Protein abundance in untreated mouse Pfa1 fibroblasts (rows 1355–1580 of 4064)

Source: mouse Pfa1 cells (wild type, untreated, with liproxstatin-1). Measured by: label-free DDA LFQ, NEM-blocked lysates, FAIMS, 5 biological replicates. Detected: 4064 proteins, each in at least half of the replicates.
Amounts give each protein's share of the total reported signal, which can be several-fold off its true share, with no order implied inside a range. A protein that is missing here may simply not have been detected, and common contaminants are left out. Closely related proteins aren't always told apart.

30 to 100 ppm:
- Aatf, Protein AATF
- Acaa2, 3-ketoacyl-CoA thiolase, mitochondrial
- Acadm, Medium-chain specific acyl-CoA dehydrogenase, mitochondrial
- Acads, Short-chain specific acyl-CoA dehydrogenase, mitochondrial
- Ahcyl1, S-adenosylhomocysteine hydrolase-like protein 1
- Ak4, Adenylate kinase 4, mitochondrial
- Akap1, A-kinase anchor protein 1, mitochondrial
- Aldh7a1, Alpha-aminoadipic semialdehyde dehydrogenase
- Aldh9a1, 4-trimethylaminobutyraldehyde dehydrogenase
- Ap1b1, AP-1 complex subunit beta-1
- Ap1m1, AP-1 complex subunit mu-1
- Ap2a1, AP-2 complex subunit alpha-1
- Ap3b1, AP-3 complex subunit beta-1
- Apbb1ip, Amyloid beta A4 precursor protein-binding family B member 1-interacting protein
- Arfgap2, ADP-ribosylation factor GTPase-activating protein 2
- Arhgef2, Rho guanine nucleotide exchange factor 2
- Arl1, ADP-ribosylation factor-like protein 1
- Arl3, ADP-ribosylation factor-like protein 3
- Asb6, Ankyrin repeat and SOCS box protein 6
- Asph, Aspartyl/asparaginyl beta-hydroxylase
- Atad3a, ATPase family AAA domain-containing protein 3A
- Atp2b1, Plasma membrane calcium-transporting ATPase 1
- Bgn, Biglycan
- Carhsp1, Calcium-regulated heat stable protein 1
- Carm1, Histone-arginine methyltransferase CARM1
- Ccdc47, PAT complex subunit CCDC47
- Ccnb1, G2/mitotic-specific cyclin-B1
- Cdk4, Cyclin-dependent kinase 4
- Cdkn2a, Tumor suppressor ARF
- Cebpz, CCAAT/enhancer-binding protein zeta
- Cip2a, Protein CIP2A
- Clpp, ATP-dependent Clp protease proteolytic subunit, mitochondrial
- Cmpk1, UMP-CMP kinase
- Cnot1, CCR4-NOT transcription complex subunit 1
- Cnpy2, Protein canopy homolog 2
- Colgalt1, Procollagen galactosyltransferase 1
- Cops3, COP9 signalosome complex subunit 3
- Cops6, COP9 signalosome complex subunit 6
- Cops7a, COP9 signalosome complex subunit 7a
- Coro1c, Coronin-1C
- Cox5b, Cytochrome c oxidase subunit 5B, mitochondrial
- Cpsf3, Cleavage and polyadenylation specificity factor subunit 3
- Crk, Adapter molecule crk
- Cul1, Cullin-1
- Cwc15, Spliceosome-associated protein CWC15 homolog
- Cyc1, Cytochrome c1, heme protein, mitochondrial
- Dad1, Dolichyl-diphosphooligosaccharide--protein glycosyltransferase subunit DAD1
- Dcps, m7GpppX diphosphatase
- Ddx24, ATP-dependent RNA helicase DDX24
- Denr, Density-regulated protein
- Dhx36, ATP-dependent DNA/RNA helicase DHX36
- Dnajc13, DnaJ heat shock protein family (Hsp40) member C13
- Dnajc2, DnaJ homolog subfamily C member 2
- Dnm2, Dynamin-2
- Dusp3, Dual specificity protein phosphatase 3
- Dync1li2, Cytoplasmic dynein 1 light intermediate chain 2
- Ehd2, EH domain-containing protein 2
- Eif2b4, Translation initiation factor eIF2B subunit delta
- Emc8, ER membrane protein complex subunit 8
- Emg1, Ribosomal RNA small subunit methyltransferase NEP1
- Ergic1, Endoplasmic reticulum-Golgi intermediate compartment protein 1
- Exosc4, Exosome complex component RRP41
- Far1, Fatty acyl-CoA reductase 1
- Fip1l1, Pre-mRNA 3'-end-processing factor FIP1
- Fkbp9, Peptidyl-prolyl cis-trans isomerase FKBP9
- Gaa, Lysosomal alpha-glucosidase
- Gcsh, Glycine cleavage system H protein, mitochondrial
- Get4, Golgi to ER traffic protein 4 homolog
- Gnl1, Guanine nucleotide-binding protein-like 1
- Gnl3, Guanine nucleotide-binding protein-like 3
- Gnl3l, Guanine nucleotide-binding protein-like 3-like protein
- Gpt2, Alanine aminotransferase 2
- Grsf1, G-rich sequence factor 1
- Gtf2f2, General transcription factor IIF subunit 2
- Gtpbp1, GTP-binding protein 1
- Hacd3, Very-long-chain (3R)-3-hydroxyacyl-CoA dehydratase 3
- Hat1, Histone acetyltransferase type B catalytic subunit
- Hells, Lymphocyte-specific helicase
- Hk1, Hexokinase-1
- Hmga1, High mobility group protein HMG-I/HMG-Y
- Hmgb3, High mobility group protein B3
- Hmox2, Heme oxygenase 2
- Htra1, Serine protease HTRA1
- Igf2bp2, Insulin-like growth factor 2 mRNA-binding protein 2
- Ik, Protein Red
- Ints7, Integrator complex subunit 7
- Isoc1, Isochorismatase domain-containing protein 1
- Ist1, IST1 homolog
- Isy1, Pre-mRNA-splicing factor ISY1 homolog
- Jmjd6, Bifunctional arginine demethylase and lysyl-hydroxylase JMJD6
- Kgd4, Alpha-ketoglutarate dehydrogenase component 4
- Llph, Protein LLP homolog
- Lsm12, Protein LSM12
- Maoa, Amine oxidase [flavin-containing] A
- Map2k1, Dual specificity mitogen-activated protein kinase kinase 1
- Mbnl1, Muscleblind-like protein 1
- Mdc1, Mediator of DNA damage checkpoint protein 1
- Me1, NADP-dependent malic enzyme
- Mesd, LRP chaperone MESD
- Metap1, Methionine aminopeptidase 1
- Mob1a/Mob1b, MOB kinase activator 1A
- Mogs, Mannosyl-oligosaccharide glucosidase
- Morf4l2, Mortality factor 4-like protein 2
- Mri1, Methylthioribose-1-phosphate isomerase
- Mrps26, Small ribosomal subunit protein mS26
- Msto1, Protein misato homolog 1
- Mvp, Major vault protein
- Naalad2, N-acetylated-alpha-linked acidic dipeptidase 2
- Napa, Alpha-soluble NSF attachment protein
- Nat10, RNA cytidine acetyltransferase
- Ndufa8, NADH dehydrogenase [ubiquinone] 1 alpha subcomplex subunit 8
- Ndufa9, NADH dehydrogenase [ubiquinone] 1 alpha subcomplex subunit 9, mitochondrial
- Ndufs2, NADH dehydrogenase [ubiquinone] iron-sulfur protein 2, mitochondrial
- Ndufs3, NADH dehydrogenase [ubiquinone] iron-sulfur protein 3, mitochondrial
- Nedd4l, E3 ubiquitin-protein ligase NEDD4-like
- Nip7, 60S ribosome subunit biogenesis protein NIP7 homolog
- Nle1, Notchless protein homolog 1
- Nln, Neurolysin, mitochondrial
- Nob1, RNA-binding protein NOB1
- Nop53, Ribosome biogenesis protein NOP53
- Nras/Hras, GTPase NRas
- Nrbp1, Nuclear receptor-binding protein
- Nrdc, Nardilysin
- Nup107, Nuclear pore complex protein Nup107
- Nup214, Nuclear pore complex protein Nup214
- Nup54, Nuclear pore complex protein Nup54
- Ociad1, OCIA domain-containing protein 1
- Oxsr1, Serine/threonine-protein kinase OSR1
- Pam16, Mitochondrial import inner membrane translocase subunit TIM16
- Papss1, Bifunctional 3'-phosphoadenosine 5'-phosphosulfate synthase 1
- Pcmt1, Protein-L-isoaspartate(D-aspartate) O-methyltransferase
- Pdcd2, Programmed cell death protein 2
- Pdcd6, Programmed cell death protein 6
- Pepd, Xaa-Pro dipeptidase
- Pih1d1, PIH1 domain-containing protein 1
- Pimreg, Protein PIMREG
- Pmpcb, Mitochondrial-processing peptidase subunit beta
- Pnpt1, Polyribonucleotide nucleotidyltransferase 1, mitochondrial
- Pole3, DNA polymerase epsilon subunit 3
- Polr1e, DNA-directed RNA polymerase I subunit RPA49
- Polr2c, DNA-directed RNA polymerase II subunit RPB3
- Ppp1r7, Protein phosphatase 1 regulatory subunit 7
- Ppp1r8, Nuclear inhibitor of protein phosphatase 1
- Ppp5c, Serine/threonine-protein phosphatase 5
- Ppp6c, Serine/threonine-protein phosphatase 6 catalytic subunit
- Prrc1, Protein PRRC1
- Prrc2a, Protein PRRC2A
- Psmg3, Proteasome assembly chaperone 3
- Ptpa, Serine/threonine-protein phosphatase 2A activator
- Ptpn2, Tyrosine-protein phosphatase non-receptor type 2
- Pym1, Partner of Y14 and mago
- Q8C3W1, Uncharacterized protein C1orf198 homolog
- Qdpr, Dihydropteridine reductase
- Rab34, Ras-related protein Rab-34
- Rad21, Double-strand-break repair protein rad21 homolog
- Rbm22, Pre-mRNA-splicing factor RBM22
- Rbms1, RNA-binding motif, single-stranded-interacting protein 1
- Rcor1/Rcor3, REST corepressor 1
- Reep5, Receptor expression-enhancing protein 5
- Rfc5, Replication factor C subunit 5
- Rprd1b, Regulation of nuclear pre-mRNA domain-containing protein 1B
- Rps26, Small ribosomal subunit protein eS26
- Rps27l, Small ribosomal subunit protein eS27-like
- Rragc, Ras-related GTP-binding protein C
- Rras2, Ras-related protein R-Ras2
- Rrs1, Ribosome biogenesis regulatory protein homolog
- Rsu1, Ras suppressor protein 1
- Sart3, Spliceosome associated factor 3, U4/U6 recycling protein
- Scfd1, Sec1 family domain-containing protein 1
- Sec23ip, SEC23-interacting protein
- Sec24b, SEC24 homolog B, COPII coat complex component
- Sec63, Translocation protein SEC63 homolog
- Seh1l, Nucleoporin SEH1
- Septin8, Septin-8
- Sf3b4, Splicing factor 3B subunit 4
- Sgta, Small glutamine-rich tetratricopeptide repeat-containing protein alpha
- Sh3kbp1, SH3 domain-containing kinase-binding protein 1
- Skic8, Superkiller complex protein 8
- Slc25a24, Mitochondrial adenyl nucleotide antiporter SLC25A24
- Smarca4, SWI/SNF-related matrix-associated actin-dependent regulator of chromatin subfamily A member 4
- Smarce1, SWI/SNF-related matrix-associated actin-dependent regulator of chromatin subfamily E member 1
- Snf8, Vacuolar-sorting protein SNF8
- Snrpa, U1 small nuclear ribonucleoprotein A
- Snrpb2, U2 small nuclear ribonucleoprotein B''
- Snrpf, Small nuclear ribonucleoprotein F
- Snx17, Sorting nexin-17
- Son, Protein SON
- Spag9, C-Jun-amino-terminal kinase-interacting protein 4
- Sparc, SPARC
- Spcs2, Signal peptidase complex subunit 2
- Srsf10, Serine/arginine-rich splicing factor 10
- Srsf11, Serine and arginine-rich splicing factor 11
- Stoml2, Stomatin-like protein 2, mitochondrial
- Stt3a, Dolichyl-diphosphooligosaccharide--protein glycosyltransferase subunit STT3A
- Sub1, Activated RNA polymerase II transcriptional coactivator p15
- Supt4h1a/Supt4h1b, Transcription elongation factor SPT4-A
- Tacc3, Transforming acidic coiled-coil-containing protein 3
- Tbca, Tubulin-specific chaperone A
- Tbrg4, FAST kinase domain-containing protein 4
- Thbs1, Thrombospondin-1
- Tigar, Fructose-2,6-bisphosphatase TIGAR
- Timm9, Mitochondrial import inner membrane translocase subunit Tim9
- Tjp1, Tight junction protein 1
- Tmem263, Transmembrane protein 263
- Tmem43, Transmembrane protein 43
- Tnpo3, Transportin-3
- Trip12, E3 ubiquitin-protein ligase TRIP12
- Trip13, Pachytene checkpoint protein 2 homolog
- Ttc27, Tetratricopeptide repeat protein 27
- Twf1, Twinfilin-1
- Txlna, Alpha-taxilin
- Tyms, Thymidylate synthase
- U2surp, U2 snRNP-associated SURP motif-containing protein
- Ubl4a, Ubiquitin-like protein 4A
- Uchl5, Ubiquitin carboxyl-terminal hydrolase isozyme L5
- Usp10, Ubiquitin carboxyl-terminal hydrolase 10
- Utp11, Probable U3 small nucleolar RNA-associated protein 11
- Utp14a, U3 small nucleolar RNA-associated protein 14 homolog A
- Utp6, U3 small nucleolar RNA-associated protein 6 homolog
- Vamp8, Vesicle-associated membrane protein 8
- Vps29, Vacuolar protein sorting-associated protein 29
- Wdr77, Methylosome protein WDR77
- Xpnpep1, Xaa-Pro aminopeptidase 1
- Xrcc6, X-ray repair cross-complementing protein 6
- Yap1, Transcriptional coactivator YAP1
- Zc3h18, Zinc finger CCCH domain-containing protein 18